**Metabolites in mouse bone marrow-derived macrophages from control mice (reversed-phase LC-MS, negative mode)**

Bone marrow was flushed from the femur of control mice and cultured for five days with M-CSF, in DMEM containing fetal bovine serum, to produce macrophages. The cells were replated, cultured for another day, and the study protocol describes stimulation with immune complexes for the final six hours. They were then washed, snap-frozen and extracted in cold methanol, acetonitrile and water for untargeted LC-MS.

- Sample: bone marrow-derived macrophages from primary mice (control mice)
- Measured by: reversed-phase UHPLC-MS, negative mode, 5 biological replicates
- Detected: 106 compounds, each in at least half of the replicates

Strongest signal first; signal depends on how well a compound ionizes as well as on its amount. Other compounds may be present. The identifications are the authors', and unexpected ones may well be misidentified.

Metabolite	Detected in
Palmitic acid	5/5
Stearic acid	5/5
Pyrophosphate	5/5
FA 18:1	5/5
Arachidonic acid	5/5
Myristic acid	5/5
FA 16:1	5/5
Phosphoethanolamine	5/5
2-Phosphoglyceric acid or 3-Phosphoglyceric acid	5/5
N-Acetylneuraminic acid	5/5
Ribose 1-phosphate	5/5
Malic acid	5/5
Lactic acid	5/5
Docosapentaenoic acid	5/5
Decanoic acid	5/5
Citric acid	5/5
Linoleic acid	5/5
Nonanoic acid	5/5
Xanthine	5/5
Adrenic acid	5/5
UMP	5/5
GMP	5/5
Lauric acid	5/5
Uric acid	5/5
Inosine	5/5
Dihomo-gamma-linolenic acid	5/5
Glucose 6-phosphate or Glucose 1-phosphate	5/5
Glucose	5/5
Cytidine	5/5
FA 14:1	5/5
Succinic acid	5/5
Octanoic acid	5/5
UDP-N-acetylglucosamine	5/5
ADP-ribose	5/5
Pyruvic acid	5/5
Glycerol 3-phosphate	5/5
2-Hydroxyglutaric acid or Citramalic acid	5/5
EPA	5/5
Phosphoenolpyruvic acid	5/5
Heptanoic acid	5/5
6-Phosphogluconic acid	5/5
UDP-glucose	5/5
Caproic acid	5/5
Fumaric acid	5/5
N-Glycolylneuraminic acid	5/5
ADP	5/5
Sedoheptulose 1-phosphate or Sedoheptulose 7-phosphate	5/5
Undecanoic acid	5/5
ATP	5/5
Inositol 1,4-bisphosphate or Fructose 1,6-bisphosphate	5/5
Cholesterol sulfate	5/5
5,6-Dihydrouracil	5/5
N-Acetylcitrulline	5/5
CMP	5/5
Glycolic acid	5/5
CMP-N-acetylneuraminic acid	5/5
Mannitol or Sorbitol	5/5
Cystathionine	5/5
Uracil	5/5
IMP	5/5
Valeric acid	5/5
Glucosamine 1-phosphate	5/5
Propionic acid	5/5
Glyceraldehyde 3-phosphate or Dihydroxyacetone phosphate	5/5
Thymine	5/5
Maltose	5/5
Erythrose 4-phosphate	5/5
gamma-Glutamylglutamine	5/5
S-Lactoylglutathione	5/5
alpha-Linolenic acid	5/5
N-Methylethanolamine phosphate	5/5
Ribose	5/5
12,13-DiHOME	5/5
CDP	5/5
UTP	5/5
Butyric acid	5/5
Sphinganine 1-phosphate	5/5
Selenomethionine	5/5
gamma-Glutamyltaurine	5/5
Ascorbic acid	5/5
Biliverdin	4/5
Indolepyruvic acid	5/5
GDP	5/5
Dehydroascorbic acid	5/5
gamma-Glutamylcysteine	5/5
Cysteinesulfinic acid	5/5
Oxaloacetic acid	5/5
9-HODE	5/5
Thymidine	5/5
2-Oxoglutaric acid	5/5
Allantoin	5/5
2-Oxoglutaramic acid	5/5
3-Phosphonooxypyruvic acid	5/5
PRPP	5/5
Argininosuccinic acid	4/5
13-OxoODE	5/5
3D-(3,5/4)-Trihydroxycyclohexane-1,2-dione	5/5
Adenylosuccinic acid	5/5
Arabitol	5/5
Glutathione disulfide	5/5
Stearidonic acid	5/5
CTP	5/5
Cysteic acid	5/5
NADPH	5/5
Prostaglandin A2	5/5
TXB2	5/5

Free saturated fatty acids, palmitic and stearic acid, lead the list, followed by pyrophosphate and by monounsaturated and polyunsaturated fatty acids. Glycolytic and TCA-cycle intermediates such as phosphoglycerate, lactate, malate and citrate are prominent.